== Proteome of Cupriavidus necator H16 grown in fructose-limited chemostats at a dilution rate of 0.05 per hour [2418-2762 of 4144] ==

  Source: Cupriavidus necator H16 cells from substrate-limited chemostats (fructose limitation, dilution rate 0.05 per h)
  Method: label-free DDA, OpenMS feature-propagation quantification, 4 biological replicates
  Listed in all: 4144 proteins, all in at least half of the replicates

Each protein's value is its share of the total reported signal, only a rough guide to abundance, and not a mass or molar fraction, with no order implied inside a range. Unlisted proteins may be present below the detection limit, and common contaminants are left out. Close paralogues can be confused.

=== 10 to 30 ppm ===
gene,protein
acmD,Amidohydrolase
acpS,Holo-[acyl-carrier-protein] synthase
acrC8,Cation/multidrug efflux system outer membrane porin
acyP,Acylphosphatase
aroK,Shikimate kinase
betA4,Choline dehydrogenase
boxB,"Benzoyl-CoA 2,3-epoxidase subunit BoxB"
boxC,"2,3-epoxybenzoyl-CoA dihydrolase"
catB3,Muconate cyclo-isomerase
cbiP,Cobyric acid synthase
clpS,ATP-dependent Clp protease adapter protein ClpS
coaX,Type III pantothenate kinase
cpaB2,Flp pilus assembly protein CpaB
crt,3-Hydroxybutyryl-CoA dehydratase
cysK4,Cysteine synthase
dadA5,D-amino acid dehydrogenase
dapA2,Dihydrodipicolinate synthase
dnaQ,DNA polymerase III subunit epsilon
dppD1,Glutathione import ATP-binding protein GsiA
dtd,D-aminoacyl-tRNA deacylase
dus2,tRNA-dihydrouridine(20/20a) synthase
earP,Protein-arginine rhamnosyltransferase
exbB1,Biopolymer transport protein ExbB
exbD2,Biopolymer transport protein
fdhD1,Sulfur carrier protein FdhD
fdhD2,Sulfur carrier protein FdhD
fdsD,Formate dehydrogenase
fdwA,Formate dehydrogenase subunit alpha
fhaC,Filamentous hemagglutinin activation/secretion protein
flgL,Flagellar hook-associated protein 3
fliG,Flagellar motor switch protein FliG
fliL,Flagellar protein FliL
frc,Formyl-CoA:oxalate CoA-transferase
glnE,Bifunctional glutamine synthetase adenylyltransferase/adenylyl-removing enzyme
gnl3,Gluconolactonase
greB,Transcription elongation factor GreB
gspF,General secretion pathway protein F
gspG,Type II secretion system core protein G
H16_A0019,Hypothetical integral membrane protein
H16_A0036,Probable extra-cytoplasmic solute receptor
H16_A0055,MerR family transcriptional regulator
H16_A0067,Hydantoin racemase
H16_A0163,Cobalamin-binding protein
H16_A0202,Response regulator containing a Fis-type DNA-binding domain
H16_A0225,Predicted esterase of the alpha-beta hydrolase superfamily
H16_A0266,Probable extra-cytoplasmic solute receptor
H16_A0286,"ABC-type transporter, ATPase component: HAAT family"
H16_A0295,"Response regulator, OmpR-family"
H16_A0300,Ferredoxin
H16_A0393,Aryl-sulfate sulfotransferase
H16_A0431,Putative pterin-4-alpha-carbinolamine dehydratase
H16_A0459,"Transcriptional regulator, TetR/AcrR-family"
H16_A0522,Uncharacterized protein
H16_A0546,DUF2889 domain-containing protein
H16_A0562,"Superfamily II DNA/RNA helicase, SNF2 family"
H16_A0664,Type VI secretion system-associated protein TagF
H16_A0702,ArsR family transcriptional regulator
H16_A0752,DNA mismatch repair protein MutS
H16_A0818,"Transcriptional regulator, AsnC-family"
H16_A0882,Transposase
H16_A0946,Glycine zipper 2TM domain-containing protein
H16_A0947,Heme chaperone HemW
H16_A0970,PLP-dependent aminotransferase family protein
H16_A1004,Porin
H16_A1026,"Transcriptional regulator, TetR/AcrR-family"
H16_A1042,Putative lipoprotein
H16_A1114,NAD-dependent aldehyde dehydrogenase
H16_A1115,Probable extra-cytoplasmic solute receptor
H16_A1140,DUF1841 family protein
H16_A1154,DRBM domain-containing protein
H16_A1222,DNA-3-methyladenine glycosylase II
H16_A1238,Probable extra-cytoplasmic solute receptor
H16_A1248,"Predicted signal transduction protein containingCHASE, PAS, GGDEF and EAL domains"
H16_A1257,GntR family transcriptional regulator
H16_A1279,Highly conserved protein containing a thioredoxin domain
H16_A1286,Pirin family protein
H16_A1304,"ABC-type transporter, ATPase component: PepT family"
H16_A1316,Glutathione S-transferase family protein
H16_A1349,Uncharacterized protein
H16_A1373,histidine kinase
H16_A1407,Uncharacterized protein
H16_A1417,ABC transporter ATP-binding protein
H16_A1425,Bifunctional UDP-4-keto-pentose/UDP-xylose synthase
H16_A1430,Membrane protein involved in colicin uptake
H16_A1446,Uncharacterized protein
H16_A1524,ABC transporter ATP-binding protein
H16_A1525,"APC transporter, AAT family"
H16_A1556,Predicted thioesterase
H16_A1578,LysR family transcriptional regulator
H16_A1582,DNA segregation ATPase FtsK/SpoIIIE related protein
H16_A1615,UPF0182 protein H16_A1615
H16_A1654,Hypothetical membrane spanning protein
H16_A1663,MarR family transcriptional regulator
H16_A1673,VOC family protein
H16_A1716,Enoyl-CoA hydratase/carnithine racemase
H16_A1725,TetR/AcrR family transcriptional regulator
H16_A1727,"Transcriptional regulator, TetR/AcrR-family"
H16_A1742,"Transcriptional regulator, MarR-family"
H16_A1764,NAD(P)/FAD-dependent oxidoreductase
H16_A1780,Microcystin degradation protein MlrC
H16_A1822,histidine kinase
H16_A1886,IclR family transcriptional regulator
H16_A1916,MOSC domain-containing protein
H16_A1940,"Transcriptional regulator, LuxR-family"
H16_A1953,Selenophosphate synthetase-related protein
H16_A1969,3-oxoadipate:acetyl-CoA acetyltransferase
H16_A2007,Carboxypeptidase regulatory-like domain-containing protein
H16_A2082,ABC transporter substrate-binding protein
H16_A2140,Probable extra-cytoplasmic solute receptor
H16_A2163,Carboxylesterase
H16_A2169,LysR family transcriptional regulator
H16_A2240,Predicted esterase of the alpha/beta hydrolase fold
H16_A2250,Oxidoreductase
H16_A2283,Lipoprotein
H16_A2362,Ancillary SecYEG translocon subunit
H16_A2379,Response regulator
H16_A2516,Hypothetical membrane spanning protein
H16_A2524,Uncharacterized symporter H16_A2524
H16_A2602,"ABC-type transporter, ATPase component: LOSE family"
H16_A2643,Spermidine synthase
H16_A2666,ABC transporter ATP-binding protein
H16_A2735,"Phenylpropionate dioxygenase or related ring-hydroxylating dioxygenase, large terminal subunit"
H16_A2796,Cupin domain-containing protein
H16_A2797,Hemerythrin
H16_A2812,MarR family transcriptional regulator
H16_A2867,LysR family transcriptional regulator
H16_A2982,GntR family transcriptional regulator
H16_A3051,Probable extra-cytoplasmic solute receptor
H16_A3059,DUF192 domain-containing protein
H16_A3064,DUF3579 domain-containing protein
H16_A3086,"ABC-type transporter, ATPase component"
H16_A3182,"Outer membrane receptor, TonB dependent"
H16_A3190,Thioesterase
H16_A3197,DNA-binding protein
H16_A3203,Probable extra-cytoplasmic solute receptor
H16_A3222,Putative homoserine kinase type II
H16_A3229,NYN domain-containing protein
H16_A3238,histidine kinase
H16_A3329,M61 family peptidase
H16_A3334,GDYXXLXY domain-containing protein
H16_A3345,aldehyde dehydrogenase (NAD(+))
H16_A3363,"Endo alpha-1,4 polygalactosaminidase"
H16_A3365,Amidohydrolase
H16_A3368,"Transcriptional regulator, LysR-family"
H16_A3528,Glutathione-regulated potassium-efflux system protein kefC
H16_A3531,Ca2+ sensor (EF-Hand superfamily)
H16_A3671,Linear primary-alkylsulfatase
H16_A3696,DUF4390 domain-containing protein
H16_A3723,Patatin-like phospholipase family protein
H16_A3727,"ABC-type transporter, periplasmic component"
H16_B0029,Glycosyltransferase
H16_B0169,LysR family transcriptional regulator
H16_B0197,Uncharacterized protein
H16_B0212,"2,5-dioxovalerate dehydrogenase"
H16_B0225,Integrase/recombinase protein
H16_B0273,DNA-binding protein
H16_B0274,DUF1697 domain-containing protein
H16_B0285,FCD domain-containing protein
H16_B0296,Glycosyltransferase
H16_B0299,Putative glucose/sorbosone dehydrogenase
H16_B0321,Altronate dehydratase
H16_B0340,LysR family transcriptional regulator
H16_B0356,Acyl-CoA dehydrogenase
H16_B0361,3-Oxoacyl-[acyl-carrier-protein] reductase
H16_B0397,Acyl dehydratase
H16_B0398,Probable extra-cytoplasmic solute receptor
H16_B0410,Porin
H16_B0411,MBL fold metallo-hydrolase
H16_B0478,7-Keto-8-aminopelargonate synthetase and relatedenzymes
H16_B0492,Uncharacterized protein
H16_B0521,DUF3348 domain-containing protein
H16_B0559,MarR family transcriptional regulator
H16_B0590,DNA-binding protein
H16_B0679,Acyl-CoA dehydrogenase
H16_B0699,Acyl-[acyl-carrier-protein] dehydrogenase MbtN
H16_B0724,3-hydroxyacyl-CoA dehydrogenase
H16_B0727,Porin
H16_B0734,Beta-ketoacyl-ACP reductase
H16_B0749,IclR family transcriptional regulator
H16_B0844,Probable extra-cytoplasmic solute receptor
H16_B0846,LysR family transcriptional regulator
H16_B0854,Transmembrane protein
H16_B0874,FAA hydrolase family protein
H16_B0910,AMP-dependent synthetase
H16_B0912,Probable extra-cytoplasmic solute receptor
H16_B0925,Probable extra-cytoplasmic solute receptor
H16_B0942,Malate/L-lactate dehydrogenase
H16_B0945,Pyridine nucleotide-disulfide oxidoreductase
H16_B0949,nitrite reductase (cytochrome; ammonia-forming)
H16_B1092,FAD-dependent oxidoreductase
H16_B1099,TetR/AcrR family transcriptional regulator
H16_B1100,"Outer membrane receptor, TonB dependent"
H16_B1102,AMP-binding protein
H16_B1112,Alpha/beta hydrolase
H16_B1132,Two domain protein: VgrG and COG4253
H16_B1139,Transcriptional regulator
H16_B1140,Glucose 1-dehydrogenase
H16_B1181,FAD-dependent oxidoreductase
H16_B1198,FAD dependent glycerol-3-phosphate dehydrogenase
H16_B1215,GGDEF domain-containing protein
H16_B1217,YncE family protein
H16_B1276,LysR family transcriptional regulator
H16_B1343,SDR family oxidoreductase
H16_B1353,Insecticidal toxin complex protein
H16_B1354,Uncharacterized protein
H16_B1369,Acetyl-CoA C-acyltransferase
H16_B1414,LysR family transcriptional regulator
H16_B1419,Flavoprotein WrbA
H16_B1474,Probable extra-cytoplasmic solute receptor
H16_B1488,Thioredoxin family protein
H16_B1519,ATP synthase beta subunit/transription termination factor rho
H16_B1529,Host attachment protein
H16_B1531,GntR family transcriptional regulator
H16_B1532,Oxidoreductase
H16_B1543,IclR family transcriptional regulator
H16_B1544,IclR family transcriptional regulator
H16_B1546,2-Polyprenyl-6-methoxyphenol hydroxylase or related FAD-dependent oxidoreductase
H16_B1547,DUF2783 domain-containing protein
H16_B1607,6-hydroxy-D-nicotine oxidase
H16_B1609,ABC transporter permease
H16_B1632,DUF3141 domain-containing protein
H16_B1637,4-Amino-4-deoxy-L-arabinose transferase or related glycosyltransferase of PMT family
H16_B1668,3-oxoacyl-ACP synthase
H16_B1672,Helix-turn-helix XRE-family like protein
H16_B1737,LysR family transcriptional regulator
H16_B1772,Transcriptional regulator
H16_B1786,SDR family oxidoreductase
H16_B1792,"Transcriptional regulator, LacI-family"
H16_B1797,3-keto-5-aminohexanoate cleavage protein
H16_B1820,Probable extra-cytoplasmic solute receptor
H16_B1842,Methylmalonyl-CoA mutase
H16_B1844,Transcriptional regulator
H16_B1847,Microcystinase C
H16_B1873,MFS transporter
H16_B1917,Aldehyde dehydrogenase
H16_B1942,Amidohydrolase
H16_B1963,Uncharacterized protein
H16_B1987,Carboxymuconolactone decarboxylase family protein
H16_B2003,CoA transferase
H16_B2018,Uncharacterized protein
H16_B2024,PHA-granule associated protein 4
H16_B2100,Acyl-phosphate glycerol 3-phosphate acyltransferase
H16_B2139,ABC transporter ATP-binding protein
H16_B2143,TAXI family TRAP transporter solute-binding subunit
H16_B2148,Membrane carboxypeptidase
H16_B2149,DUF1501 domain-containing protein
H16_B2150,DUF1800 domain-containing protein
H16_B2163,LysR family transcriptional regulator
H16_B2206,Putative phytoene synthase
H16_B2258,"Transcriptional regulator, AraC-family"
H16_B2300,Penicillin-binding protein activator LpoB
H16_B2347,Signal transduction histidine kinase
H16_B2350,histidine kinase
H16_B2463,"ABC-type transporter, duplicated ATPase domains:PepT family"
H16_B2492,Probable extra-cytoplasmic solute receptor
H16_B2505,Methyl-accepting chemotaxis protein
H16_B2507,peptidoglycan glycosyltransferase
H16_B2523,Probable extra-cytoplasmic solute receptor
H16_B2535,LysR family transcriptional regulator
H16_B2559,MarR family transcriptional regulator
hfq,RNA-binding protein Hfq
hipA,Type II toxin-antitoxin system HipA family toxin
hrpA,ATP-dependent RNA helicase HrpA
hutH,Histidine ammonia-lyase
katE2,catalase
kdgD,Probable 5-dehydro-4-deoxyglucarate dehydratase
kdpB,Potassium-transporting ATPase ATP-binding subunit
kefB2,"Kef-type K+ transport system, membrane component"
kguD,Glyoxylate/hydroxypyruvate reductase B
kguK,Putative 2-Ketogluconate kinase
kup1,Probable potassium transport system protein Kup 1
lapB,Lipopolysaccharide assembly protein B
ldhA2,2-hydroxyacid dehydrogenase
livG1,ABC transporter ATP-binding protein
lnt,Apolipoprotein N-acyltransferase
lptD,LPS-assembly protein LptD
ltnD,L-threonate dehydrogenase
miaA,tRNA dimethylallyltransferase
mprA,"MprA protease, GlyGly-CTERM protein-sorting domain-containing form"
mscS3,Small-conductance mechanosensitive channel
msrP,Protein-methionine-sulfoxide reductase catalytic subunit MsrP
msrQ,Protein-methionine-sulfoxide reductase heme-binding subunit MsrQ
nagM2,Putative NagM-like protein
narH2,nitrate reductase (quinone)
narL2,Response regulator transcription factor
nfnB,p-Nitrobenzoate reductase
nosF,ABC transporter ATP-binding protein
nosR,Putative transcription regulator
nptA2,Na+/phosphate symporter
nrpB,Non-ribosomal peptide synthetase
nuoL,NADH dehydrogenase chain L
paaC1,Phenylacetate-CoA oxygenase subunit PaaI
paaL2,Phenylacetate-coenzyme A ligase
parB2,PRTRC system ParB family protein
pcaI,3-Oxoadipate CoA-transferase subunit A
pcaJ,3-Oxoadipate CoA-transferase subunit B
pcm1,Protein-L-isoaspartate O-methyltransferase 1
pcnB,Poly(A) polymerase I
PHG033,Putative transposase
PHG048,Integrase
PHG054,Integrase
PHG059,Putative integrase/recombinase
PHG066,NifU family protein
PHG174,Uncharacterized protein
PHG181,Metallophosphoesterase
PHG193,DUF2384 domain-containing protein
PHG196,PHA-granule associated protein 4
PHG222,Acyl-CoA dehydrogenase
PHG258,Nitronate monooxygenase
PHG259,Zinc-binding protein
PHG289,SMC family ATPase
PHG291,Metallophosphatase family protein
PHG390,MBL fold metallo-hydrolase
PHG395,Nitronate monooxygenase
PHG401,LysR family transcriptional regulator
PHG414,NAD(P)/FAD-dependent oxidoreductase
phhA,Phenylalanine-4-hydroxylase
pilC,Type II secretion system F family protein
pilE1,Prepilin-type N-terminal cleavage/methylation domain-containing protein
priA,Replication restart protein PriA
priB,Replication restart protein PriB
prpC1,Citrate synthase
queE,7-carboxy-7-deazaguanine synthase
quiA,"PQQ-dependent dehydrogenase, methanol/ethanol family"
rfbB1,PhoX family phosphatase
ribH,"6,7-dimethyl-8-ribityllumazine synthase"
rimI,[Ribosomal protein bS18]-alanine N-acetyltransferase
rtxA1,RTX toxin exported protein
ruvC,Crossover junction endodeoxyribonuclease RuvC
sco1,"Cytochrome oxidase assembly protein, Sco1/SenC family"
sco2,"Cytochrome oxidase assembly protein, Sco1/SenC family"
scpA,Segregation and condensation protein A
secD,Protein translocase subunit SecD
stbC,Plasmid stability protein StbC
tadD3,Pilus assembly protein TadD
tnpA,Truncated transposase
trbB,CpaF family protein
ttcA,tRNA-cytidine(32) 2-sulfurtransferase
ubiX1,Flavin prenyltransferase UbiX
uppS,Isoprenyl transferase
ureC,Urease subunit alpha
vacJ,"Surface lipoprotein, VacJ-like"
vapC,Ribonuclease VapC
wrbA1,Flavoprotein WrbA
xdhB2,Putative xanthine dehydrogenase subunit